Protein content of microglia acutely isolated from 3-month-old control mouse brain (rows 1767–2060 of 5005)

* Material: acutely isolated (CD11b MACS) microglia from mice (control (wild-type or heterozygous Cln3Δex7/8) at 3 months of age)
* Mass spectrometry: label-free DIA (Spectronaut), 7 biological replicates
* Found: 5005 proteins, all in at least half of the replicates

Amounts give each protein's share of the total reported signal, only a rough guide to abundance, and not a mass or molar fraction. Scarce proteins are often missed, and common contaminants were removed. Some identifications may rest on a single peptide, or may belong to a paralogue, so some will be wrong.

* Tns3 (Tensin-3) [Q5SSZ5]	72 ppm
* Ndufa9 (NADH dehydrogenase [ubiquinone] 1 alpha subcomplex subunit 9, mitochondrial) [Q9DC69]	72 ppm
* Lcp2 (Lymphocyte cytosolic protein 2) [Q60787]	72 ppm
* Champ1 (Chromosome alignment-maintaining phosphoprotein 1) [Q8K327]	72 ppm
* Ahcyl2 (Putative adenosylhomocysteinase 3) [Q68FL4]	72 ppm
* H2-D1 (H-2 class I histocompatibility antigen, D-B alpha chain) [P01899]	72 ppm
* Ldah (Lipid droplet-associated hydrolase) [Q8BVA5]	72 ppm
* Mag (Myelin-associated glycoprotein) [P20917]	72 ppm
* Cdc5l (Cell division cycle 5-like protein) [Q6A068]	72 ppm
* Ifi35 (Interferon-induced 35 kDa protein homolog) [Q9D8C4]	72 ppm
* Trex1 (Three-prime repair exonuclease 1) [Q91XB0]	72 ppm
* Rab4b (Ras-related protein Rab-4B) [Q91ZR1]	72 ppm
* Casp1 (Caspase-1) [P29452]	72 ppm
* Osgep (tRNA N6-adenosine threonylcarbamoyltransferase) [Q8BWU5]	72 ppm
* Gnao1 (Guanine nucleotide-binding protein G(o) subunit alpha) [P18872]	72 ppm
* Ipo7 (Importin-7) [Q9EPL8]	72 ppm
* Pycr2 (Pyrroline-5-carboxylate reductase 2) [Q922Q4]	72 ppm
* Dctn3 (Dynactin subunit 3) [Q9Z0Y1]	72 ppm
* Bud31 (Protein BUD31 homolog) [Q6PGH1]	71 ppm
* Ptp4a2 (Protein tyrosine phosphatase type IVA 2) [O70274]	71 ppm
* Crat (Carnitine O-acetyltransferase) [P47934]	71 ppm
* Tlr9 (Toll-like receptor 9) [Q9EQU3]	71 ppm
* Gstm5 (Glutathione S-transferase Mu 5) [P48774]	71 ppm
* Scaf8 (SR-related and CTD-associated factor 8) [Q6DID3]	71 ppm
* Bles03 (UPF0696 protein C11orf68 homolog) [Q8VD62]	71 ppm
* Kras (GTPase KRas) [P32883]	71 ppm
* Washc5 (WASH complex subunit 5) [Q8C2E7]	71 ppm
* Pc (Pyruvate carboxylase, mitochondrial) [Q05920]	71 ppm
* Cryzl2 (Quinone oxidoreductase-like protein 2) [Q3UNZ8]	71 ppm
* Pfn2 (Profilin-2) [Q9JJV2]	71 ppm
* Adgre1 (Adhesion G protein-coupled receptor E1) [Q61549]	71 ppm
* Tnpo3 (Transportin-3) [Q6P2B1]	71 ppm
* Eif3i (Eukaryotic translation initiation factor 3 subunit I) [Q9QZD9]	71 ppm
* Smad2 (Mothers against decapentaplegic homolog 2) [Q62432]	71 ppm
* Nup155 (Nuclear pore complex protein Nup155) [Q99P88]	70 ppm
* Cpsf7 (Cleavage and polyadenylation specificity factor subunit 7) [Q8BTV2]	70 ppm
* Jpt2 (Jupiter microtubule associated homolog 2) [Q6PGH2]	70 ppm
* Tm9sf4 (Transmembrane 9 superfamily member 4) [Q8BH24]	70 ppm
* Ipo9 (Importin-9) [Q91YE6]	70 ppm
* Pxn (Paxillin) [Q8VI36]	70 ppm
* Stxbp2 (Syntaxin-binding protein 2) [Q64324]	70 ppm
* Gar1 (H/ACA ribonucleoprotein complex subunit 1) [Q9CY66]	70 ppm
* Ezr (Ezrin) [P26040]	70 ppm
* Chchd2 (Coiled-coil-helix-coiled-coil-helix domain-containing protein 2) [Q9D1L0]	70 ppm
* Nptn (Neuroplastin) [P97300]	70 ppm
* Snw1 (SNW domain-containing protein 1) [Q9CSN1]	70 ppm
* Gpsm3 (G-protein-signaling modulator 3) [Q3U1Z5]	70 ppm
* Pcp4 (Calmodulin regulator protein PCP4) [P63054]	70 ppm
* Tpp2 (Tripeptidyl-peptidase 2) [Q64514]	70 ppm
* Rufy1 (RUN and FYVE domain-containing protein 1) [Q8BIJ7]	70 ppm
* Dip2b (Disco-interacting protein 2 homolog B) [Q3UH60]	70 ppm
* Ctnnbl1 (Beta-catenin-like protein 1) [Q9CWL8]	70 ppm
* Lrch1 (Leucine-rich repeat and calponin homology domain-containing protein 1) [P62046]	69 ppm
* Polr2b (DNA-directed RNA polymerase II subunit RPB2) [Q8CFI7]	69 ppm
* Fhit (Bis(5'-adenosyl)-triphosphatase) [O89106]	69 ppm
* Mrc1 (Macrophage mannose receptor 1) [Q61830]	69 ppm
* Psip1 (PC4 and SFRS1-interacting protein) [Q99JF8]	69 ppm
* Babam2 (BRISC and BRCA1-A complex member 2) [Q8K3W0]	69 ppm
* Ehd1 (EH domain-containing protein 1) [Q9WVK4]	69 ppm
* Eif3e (Eukaryotic translation initiation factor 3 subunit E) [P60229]	69 ppm
* Ppp2r5c (Serine/threonine-protein phosphatase 2A 56 kDa regulatory subunit gamma isoform) [Q60996]	69 ppm
* Ap3s1 (AP-3 complex subunit sigma-1) [Q9DCR2]	69 ppm
* Dctn1 (Dynactin subunit 1) [O08788]	69 ppm
* Skap2 (Src kinase-associated phosphoprotein 2) [Q3UND0]	69 ppm
* Atp8a1 (Phospholipid-transporting ATPase IA) [P70704]	69 ppm
* Ppm1f (Protein phosphatase 1F) [Q8CGA0]	69 ppm
* Plcb3 (1-phosphatidylinositol 4,5-bisphosphate phosphodiesterase beta-3) [P51432]	68 ppm
* Rps6ka4 (Ribosomal protein S6 kinase alpha-4) [Q9Z2B9]	68 ppm
* Commd3 (COMM domain-containing protein 3) [Q63829]	68 ppm
* Arid1a (AT-rich interactive domain-containing protein 1A) [A2BH40]	68 ppm
* Ado (2-aminoethanethiol dioxygenase) [Q6PDY2]	68 ppm
* Tomm40 (Mitochondrial import receptor subunit TOM40 homolog) [Q9QYA2]	68 ppm
* Plod3 (Multifunctional procollagen lysine hydroxylase and glycosyltransferase LH3) [Q9R0E1]	68 ppm
* Mars1 (Methionine--tRNA ligase, cytoplasmic) [Q68FL6]	68 ppm
* Slc1a2 (Excitatory amino acid transporter 2) [P43006]	68 ppm
* Cul5 (Cullin-5) [Q9D5V5]	68 ppm
* Nhp2 (H/ACA ribonucleoprotein complex subunit 2) [Q9CRB2]	68 ppm
* Sptan1 (Spectrin alpha chain, non-erythrocytic 1) [P16546]	68 ppm
* Erc2 (ERC protein 2) [Q6PH08]	68 ppm
* Actn1 (Alpha-actinin-1) [Q7TPR4]	67 ppm
* Irf2bpl (Probable E3 ubiquitin-protein ligase IRF2BPL) [Q8K3X4]	67 ppm
* Pgrmc2 (Membrane-associated progesterone receptor component 2) [Q80UU9]	67 ppm
* Mapk14 (Mitogen-activated protein kinase 14) [P47811]	67 ppm
* Septin6 (Septin-6) [Q9R1T4]	67 ppm
* Gak (Cyclin-G-associated kinase) [Q99KY4]	67 ppm
* Pitrm1 (Presequence protease, mitochondrial) [Q8K411]	67 ppm
* Ap1s2 (AP-1 complex subunit sigma-2) [Q9DB50]	67 ppm
* Sipa1 (Signal-induced proliferation-associated protein 1) [P46062]	67 ppm
* Pla2g4a (Cytosolic phospholipase A2) [P47713]	67 ppm
* Cpt1a (Carnitine O-palmitoyltransferase 1, liver isoform) [P97742]	67 ppm
* Aip (AH receptor-interacting protein) [O08915]	67 ppm
* Tollip (Toll-interacting protein) [Q9QZ06]	67 ppm
* Pggt1b (Geranylgeranyl transferase type-1 subunit beta) [Q8BUY9]	67 ppm
* Nup214 (Nuclear pore complex protein Nup214) [Q80U93]	67 ppm
* Xpo7 (Exportin-7) [Q9EPK7]	66 ppm
* Pin4 (Peptidyl-prolyl cis-trans isomerase NIMA-interacting 4) [Q9CWW6]	66 ppm
* Atg3 (Ubiquitin-like-conjugating enzyme ATG3) [Q9CPX6]	66 ppm
* Apoo (MICOS complex subunit Mic26) [Q9DCZ4]	66 ppm
* Lin7c (Protein lin-7 homolog C) [O88952]	66 ppm
* Cfh (Complement factor H) [P06909]	66 ppm
* Eif5b (Eukaryotic translation initiation factor 5B) [Q05D44]	66 ppm
* Stom (Stomatin) [P54116]	66 ppm
* Eif1ax (Eukaryotic translation initiation factor 1A, X-chromosomal) [Q8BMJ3]	66 ppm
* Vsnl1 (Visinin-like protein 1) [P62761]	66 ppm
* Rnf40 (E3 ubiquitin-protein ligase BRE1B) [Q3U319]	66 ppm
* Aqr (RNA helicase aquarius) [Q8CFQ3]	66 ppm
* Sart1 (U4/U6.U5 tri-snRNP-associated protein 1) [Q9Z315]	66 ppm
* Nsun2 (RNA cytosine C(5)-methyltransferase NSUN2) [Q1HFZ0]	66 ppm
* Gls (Glutaminase kidney isoform, mitochondrial) [D3Z7P3]	66 ppm
* Prrc2c (Protein PRRC2C) [Q3TLH4]	66 ppm
* Commd9 (COMM domain-containing protein 9) [Q8K2Q0]	66 ppm
* Usp8 (Ubiquitin carboxyl-terminal hydrolase 8) [Q80U87]	65 ppm
* Gmip (GEM-interacting protein) [Q6PGG2]	65 ppm
* Galk1 (Galactokinase) [Q9R0N0]	65 ppm
* Atl3 (Atlastin-3) [Q91YH5]	65 ppm
* Cep170 (Centrosomal protein of 170 kDa) [Q6A065]	65 ppm
* Eif4g2 (Eukaryotic translation initiation factor 4 gamma 2) [Q62448]	65 ppm
* Syp (Synaptophysin) [Q62277]	65 ppm
* Pdxk (Pyridoxal kinase) [Q8K183]	65 ppm
* Atp6v1d (V-type proton ATPase subunit D) [P57746]	65 ppm
* Gpd2 (Glycerol-3-phosphate dehydrogenase, mitochondrial) [Q64521]	65 ppm
* Mavs (Mitochondrial antiviral-signaling protein) [Q8VCF0]	65 ppm
* Polr1a (DNA-directed RNA polymerase I subunit RPA1) [O35134]	65 ppm
* Nt5c (5'(3')-deoxyribonucleotidase, cytosolic type) [Q9JM14]	65 ppm
* Sccpdh (Saccharopine dehydrogenase-like oxidoreductase) [Q8R127]	65 ppm
* Prcp (Lysosomal Pro-X carboxypeptidase) [Q7TMR0]	65 ppm
* Tomm34 (Mitochondrial import receptor subunit TOM34) [Q9CYG7]	65 ppm
* Dus3l (tRNA-dihydrouridine(47) synthase [NAD(P)(+)]-like) [Q91XI1]	65 ppm
* Tprkb (EKC/KEOPS complex subunit Tprkb) [Q8QZZ7]	65 ppm
* Kars1 (Lysine--tRNA ligase) [Q99MN1]	65 ppm
* Abce1 (ATP-binding cassette sub-family E member 1) [P61222]	64 ppm
* Dhrs4 (Dehydrogenase/reductase SDR family member 4) [Q99LB2]	64 ppm
* Nup54 (Nuclear pore complex protein Nup54) [Q8BTS4]	64 ppm
* Washc1 (WASH complex subunit 1) [Q8VDD8]	64 ppm
* Lrrc47 (Leucine-rich repeat-containing protein 47) [Q505F5]	64 ppm
* Rer1 (Protein RER1) [Q9CQU3]	64 ppm
* Dnase2 (Deoxyribonuclease-2-alpha) [P56542]	64 ppm
* Ilvbl (2-hydroxyacyl-CoA lyase 2) [Q8BU33]	64 ppm
* Sar1b (Small COPII coat GTPase SAR1B) [Q9CQC9]	64 ppm
* Bola1 (BolA-like protein 1) [Q9D8S9]	64 ppm
* Chtop (Chromatin target of PRMT1 protein) [Q9CY57]	64 ppm
* Poldip3 (Polymerase delta-interacting protein 3) [Q8BG81]	64 ppm
* Pdxdc1 (Pyridoxal-dependent decarboxylase domain-containing protein 1) [Q99K01]	64 ppm
* Prkca (Protein kinase C alpha type) [P20444]	63 ppm
* FAM120A (Constitutive coactivator of PPAR-gamma-like protein 1) [Q6A0A9]	63 ppm
* Thy1 (Thy-1 membrane glycoprotein) [P01831]	63 ppm
* Hsdl1 (Inactive hydroxysteroid dehydrogenase-like protein 1) [Q8BTX9]	63 ppm
* Mycbp (c-Myc-binding protein) [Q9EQS3]	63 ppm
* Cstf3 (Cleavage stimulation factor subunit 3) [Q99LI7]	63 ppm
* Mob4 (MOB-like protein phocein) [Q6PEB6]	63 ppm
* Ndufa11 (NADH dehydrogenase [ubiquinone] 1 alpha subcomplex subunit 11) [Q9D8B4]	63 ppm
* Slc30a7 (Zinc transporter 7) [Q9JKN1]	63 ppm
* Hsph1 (Heat shock protein 105 kDa) [Q61699]	63 ppm
* Ptpn11 (Tyrosine-protein phosphatase non-receptor type 11) [P35235]	63 ppm
* Gbe1 (1,4-alpha-glucan-branching enzyme) [Q9D6Y9]	63 ppm
* Diaph2 (Protein diaphanous homolog 2) [O70566]	63 ppm
* Pik3cg (Phosphatidylinositol 4,5-bisphosphate 3-kinase catalytic subunit gamma isoform) [Q9JHG7]	63 ppm
* Thyn1 (Thymocyte nuclear protein 1) [Q91YJ3]	63 ppm
* Sh3bgrl (Adapter Sh3bgrl) [Q9JJU8]	63 ppm
* Smarca5 (SWI/SNF-related matrix-associated actin-dependent regulator of chromatin subfamily A member 5) [Q91ZW3]	63 ppm
* Larp7 (La-related protein 7) [Q05CL8]	63 ppm
* Trnt1 (CCA tRNA nucleotidyltransferase 1, mitochondrial) [Q8K1J6]	63 ppm
* Top2b (DNA topoisomerase 2-beta) [Q64511]	62 ppm
* Nup98 (Nuclear pore complex protein Nup98-Nup96) [Q6PFD9]	62 ppm
* Iqgap1 (Ras GTPase-activating-like protein IQGAP1) [Q9JKF1]	62 ppm
* Map2k2 (Dual specificity mitogen-activated protein kinase kinase 2) [Q63932]	62 ppm
* Prorsd1 (Prolyl-tRNA synthetase associated domain-containing protein 1) [Q9D820]	62 ppm
* Ubl5 (Ubiquitin-like protein 5) [Q9EPV8]	62 ppm
* Ckap5 (Cytoskeleton-associated protein 5) [A2AGT5]	62 ppm
* Commd4 (COMM domain-containing protein 4) [Q9CQ02]	62 ppm
* Aup1 (Lipid droplet-regulating VLDL assembly factor AUP1) [P70295]	62 ppm
* Ifi211 (Interferon-activable protein 211) [P0DOV1]	62 ppm
* Vps39 (Vam6/Vps39-like protein) [Q8R5L3]	62 ppm
* Emd (Emerin) [O08579]	62 ppm
* Mvp (Major vault protein) [Q9EQK5]	62 ppm
* Stk24 (Serine/threonine-protein kinase 24) [Q99KH8]	62 ppm
* Cfdp1 (Craniofacial development protein 1) [O88271]	62 ppm
* Rnps1 (RNA-binding protein with serine-rich domain 1) [Q99M28]	62 ppm
* Arhgef2 (Rho guanine nucleotide exchange factor 2) [Q60875]	62 ppm
* Nrm (Nurim) [Q8VC65]	62 ppm
* Ddi2 (Protein DDI1 homolog 2) [A2ADY9]	62 ppm
* Nit2 (Omega-amidase NIT2) [Q9JHW2]	62 ppm
* Swap70 (Switch-associated protein 70) [Q6A028]	61 ppm
* Wdfy3 (WD repeat and FYVE domain-containing protein 3) [Q6VNB8]	61 ppm
* Iscu (Iron-sulfur cluster assembly enzyme ISCU) [Q9D7P6]	61 ppm
* Raver1 (Ribonucleoprotein PTB-binding 1) [Q9CW46]	61 ppm
* Cpt2 (Carnitine O-palmitoyltransferase 2, mitochondrial) [P52825]	61 ppm
* Copg2 (Coatomer subunit gamma-2) [Q9QXK3]	61 ppm
* Cadm1 (Cell adhesion molecule 1) [Q8R5M8]	61 ppm
* Rps6ka3 (Ribosomal protein S6 kinase alpha-3) [P18654]	61 ppm
* Mdp1 (Magnesium-dependent phosphatase 1) [Q9D967]	61 ppm
* Arl1 (ADP-ribosylation factor-like protein 1) [P61211]	61 ppm
* Cars1 (Cysteine--tRNA ligase, cytoplasmic) [Q9ER72]	61 ppm
* Osbp (Oxysterol-binding protein 1) [Q3B7Z2]	61 ppm
* Ndufb1 (NADH dehydrogenase [ubiquinone] 1 beta subcomplex subunit 1) [P0DN34]	61 ppm
* Mmut (Methylmalonyl-CoA mutase, mitochondrial) [P16332]	61 ppm
* Skic8 (Superkiller complex protein 8) [Q9ERF3]	61 ppm
* Fam91a1 (Protein FAM91A1) [Q3UVG3]	61 ppm
* Osbpl9 (Oxysterol-binding protein-related protein 9) [A2A8Z1]	61 ppm
* Map7d1 (MAP7 domain-containing protein 1) [A2AJI0]	61 ppm
* Tfam (Transcription factor A, mitochondrial) [P40630]	61 ppm
* Igsf10 (Immunoglobulin superfamily member 10) [Q3V1M1]	61 ppm
* Hdac2 (Histone deacetylase 2) [P70288]	60 ppm
* Osbpl10 (Oxysterol-binding protein-related protein 10) [S4R1M9]	60 ppm
* Smpdl3a (Cyclic GMP-AMP phosphodiesterase SMPDL3A) [P70158]	60 ppm
* Prkar2a (cAMP-dependent protein kinase type II-alpha regulatory subunit) [P12367]	60 ppm
* Ppm1a (Protein phosphatase 1A) [P49443]	60 ppm
* Flad1 (FAD synthase) [Q8R123]	60 ppm
* Irf5 (Interferon regulatory factor 5) [P56477]	60 ppm
* Washc2 (WASH complex subunit 2) [Q6PGL7]	60 ppm
* Stag1 (Cohesin subunit SA-1) [Q9D3E6]	60 ppm
* Rab31 (Ras-related protein Rab-31) [Q921E2]	60 ppm
* Vti1b (Vesicle transport through interaction with t-SNAREs homolog 1B) [O88384]	60 ppm
* Sec11c (Signal peptidase complex catalytic subunit SEC11C) [Q9D8V7]	60 ppm
* Plin3 (Perilipin-3) [Q9DBG5]	60 ppm
* Rps29 (Small ribosomal subunit protein uS14) [P62274]	60 ppm
* Ilkap (Integrin-linked kinase-associated serine/threonine phosphatase 2C) [Q8R0F6]	60 ppm
* Zc3h4 (Zinc finger CCCH domain-containing protein 4) [Q6ZPZ3]	60 ppm
* Gclc (Glutamate--cysteine ligase catalytic subunit) [P97494]	60 ppm
* Gga1 (ADP-ribosylation factor-binding protein GGA1) [Q8R0H9]	60 ppm
* Sall1 (Sal-like protein 1) [Q9ER74]	59 ppm
* Cd84 (SLAM family member 5) [Q18PI6]	59 ppm
* Exosc5 (Exosome complex component RRP46) [Q9CRA8]	59 ppm
* Emc7 (Endoplasmic reticulum membrane protein complex subunit 7) [Q9EP72]	59 ppm
* Aimp1 (Aminoacyl tRNA synthase complex-interacting multifunctional protein 1) [P31230]	59 ppm
* Ubn1 (Ubinuclein-1) [Q4G0F8]	59 ppm
* Stard3nl (STARD3 N-terminal-like protein) [Q9DCI3]	59 ppm
* Ncstn (Nicastrin) [P57716]	59 ppm
* Myo1f (Unconventional myosin-If) [P70248]	59 ppm
* Oplah (5-oxoprolinase) [Q8K010]	59 ppm
* Smarce1 (SWI/SNF-related matrix-associated actin-dependent regulator of chromatin subfamily E member 1) [O54941]	59 ppm
* Atad1 (Outer mitochondrial transmembrane helix translocase) [Q9D5T0]	59 ppm
* Slc7a8 (Large neutral amino acids transporter small subunit 2) [Q9QXW9]	59 ppm
* Acap2 (Arf-GAP with coiled-coil, ANK repeat and PH domain-containing protein 2) [Q6ZQK5]	59 ppm
* Dis3 (Exosome complex exonuclease RRP44) [Q9CSH3]	59 ppm
* Mtr (Methionine synthase) [A6H5Y3]	59 ppm
* Septin8 (Septin-8) [Q8CHH9]	59 ppm
* Lars1 (Leucine--tRNA ligase, cytoplasmic) [Q8BMJ2]	59 ppm
* Ina (Alpha-internexin) [P46660]	59 ppm
* Snap23 (Synaptosomal-associated protein 23) [O09044]	59 ppm
* Sdf4 (45 kDa calcium-binding protein) [Q61112]	59 ppm
* Pag1 (Phosphoprotein associated with glycosphingolipid-enriched microdomains 1) [Q3U1F9]	58 ppm
* Celf1 (CUGBP Elav-like family member 1) [P28659]	58 ppm
* Fam114a2 (Protein FAM114A2) [Q8VE88]	58 ppm
* Fxr1 (RNA-binding protein FXR1) [Q61584]	58 ppm
* Mpc1 (Mitochondrial pyruvate carrier 1) [P63030]	58 ppm
* Gss (Glutathione synthetase) [P51855]	58 ppm
* Acat2 (Acetyl-CoA acetyltransferase, cytosolic) [Q8CAY6]	58 ppm
* Niban1 (Protein Niban 1) [Q3UW53]	58 ppm
* Fkbp15 (FK506-binding protein 15) [Q6P9Q6]	58 ppm
* Arhgap30 (Rho GTPase-activating protein 30) [Q640N3]	58 ppm
* Ube2e3 (Ubiquitin-conjugating enzyme E2 E3) [P52483]	58 ppm
* Arap1 (Arf-GAP with Rho-GAP domain, ANK repeat and PH domain-containing protein 1) [Q4LDD4]	58 ppm
* Txndc5 (Thioredoxin domain-containing protein 5) [Q91W90]	58 ppm
* Aldh3b1 (Aldehyde dehydrogenase family 3 member B1) [Q80VQ0]	58 ppm
* Msra (Mitochondrial peptide methionine sulfoxide reductase) [Q9D6Y7]	58 ppm
* Prpf31 (U4/U6 small nuclear ribonucleoprotein Prp31) [Q8CCF0]	57 ppm
* Gba1 (Lysosomal acid glucosylceramidase) [P17439]	57 ppm
* Cutc (Copper homeostasis protein cutC homolog) [Q9D8X1]	57 ppm
* Ggh (Gamma-glutamyl hydrolase) [Q9Z0L8]	57 ppm
* Nudt14 (Uridine diphosphate glucose pyrophosphatase NUDT14) [Q9D142]	57 ppm
* Fip1l1 (Pre-mRNA 3'-end-processing factor FIP1) [Q9D824]	57 ppm
* Nr3c1 (Glucocorticoid receptor) [P06537]	57 ppm
* Card9 (Caspase recruitment domain-containing protein 9) [A2AIV8]	57 ppm
* Nfs1 (Cysteine desulfurase) [Q9Z1J3]	57 ppm
* Abcd3 (ATP-binding cassette sub-family D member 3) [P55096]	57 ppm
* Srd5a3 (Polyprenal reductase) [Q9WUP4]	57 ppm
* Wbp11 (WW domain-binding protein 11) [Q923D5]	57 ppm
* Ago1 (Protein argonaute-1) [Q8CJG1]	57 ppm
* Exoc8 (Exocyst complex component 8) [Q6PGF7]	57 ppm
* Prpf6 (Pre-mRNA-processing factor 6) [Q91YR7]	57 ppm
* Acadsb (Short/branched chain specific acyl-CoA dehydrogenase, mitochondrial) [Q9DBL1]	57 ppm
* Emc4 (ER membrane protein complex subunit 4) [Q9CZX9]	57 ppm
* Cmtr1 (Cap-specific mRNA (nucleoside-2'-O-)-methyltransferase 1) [Q9DBC3]	57 ppm
* Nhlrc2 (NHL repeat-containing protein 2) [Q8BZW8]	57 ppm
* Pik3ap1 (Phosphoinositide 3-kinase adapter protein 1) [Q9EQ32]	57 ppm
* Nup160 (Nuclear pore complex protein Nup160) [Q9Z0W3]	57 ppm
* Ubxn7 (UBX domain-containing protein 7) [Q6P5G6]	56 ppm
* Abhd16a (Phosphatidylserine lipase ABHD16A) [Q9Z1Q2]	56 ppm
* Fuca1 (Tissue alpha-L-fucosidase) [Q99LJ1]	56 ppm
* Bmp2k (BMP-2-inducible protein kinase) [Q91Z96]	56 ppm
* Fcho2 (F-BAR domain only protein 2) [Q3UQN2]	56 ppm
* Atp13a1 (Endoplasmic reticulum transmembrane helix translocase) [Q9EPE9]	56 ppm
* Htra2 (Serine protease HTRA2, mitochondrial) [Q9JIY5]	56 ppm
* Myadm (Myeloid-associated differentiation marker) [O35682]	56 ppm
* Tbc1d5 (TBC1 domain family member 5) [Q80XQ2]	56 ppm
* Svil (Supervillin) [Q8K4L3]	56 ppm
* Actr1b (Beta-centractin) [Q8R5C5]	56 ppm
* Lancl1 (Glutathione S-transferase LANCL1) [O89112]	56 ppm
* Klc4 (Kinesin light chain 4) [Q9DBS5]	56 ppm
* Tlr13 (Toll-like receptor 13) [Q6R5N8]	56 ppm
* Ppp1r21 (Protein phosphatase 1 regulatory subunit 21) [Q3TDD9]	56 ppm
* Lrrc57 (Leucine-rich repeat-containing protein 57) [Q9D1G5]	56 ppm
* Ecpas (Proteasome adapter and scaffold protein ECM29) [Q6PDI5]	56 ppm